== A0A287IRS6 (Uncharacterized protein) in Hordeum vulgare ==

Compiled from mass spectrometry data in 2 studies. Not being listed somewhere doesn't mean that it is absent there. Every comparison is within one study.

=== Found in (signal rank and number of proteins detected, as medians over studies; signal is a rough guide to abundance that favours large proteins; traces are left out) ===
  root tip [rank 490 of 3900 (1 study)]
  root [rank 500 of 1900 (1 study)]
  shoot [rank 510 of 1800 (1 study)]